CCL14, C-C motif chemokine in Canis lupus

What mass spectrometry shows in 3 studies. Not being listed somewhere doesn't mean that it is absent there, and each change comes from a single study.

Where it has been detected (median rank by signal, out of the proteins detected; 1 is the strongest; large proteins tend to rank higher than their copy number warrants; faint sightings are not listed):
- cerebrospinal fluid; #230 of 1000 (1 study)
- blood plasma; #150 of 220 (1 study)

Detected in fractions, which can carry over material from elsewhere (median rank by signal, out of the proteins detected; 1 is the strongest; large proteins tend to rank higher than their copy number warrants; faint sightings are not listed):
- cerebrospinal fluid, SEC fraction 4; #100 of 1100 (1 study)
- cerebrospinal fluid, SEC fraction 5; #160 of 1200 (1 study)
- cerebrospinal fluid, extracellular vesicles; #320 of 1300 (1 study)

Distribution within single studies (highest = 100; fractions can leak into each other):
- fractions of cerebrospinal fluid: SEC fraction 4 100, SEC fraction 5 24, whole 18, extracellular vesicles 11, down to depleted of abundant proteins 8

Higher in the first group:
- serum of client-owned dogs | MMVD stage B1 vs healthy | 1.3× (n=12)

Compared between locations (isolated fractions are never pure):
- pooled cerebrospinal fluid from dogs | SEC fraction 3 vs SEC fraction 4 | 9.3× lower (n=3)
- pooled cerebrospinal fluid from dogs | SEC fraction 3 vs SEC fraction 5 | 2.6× lower (n=3)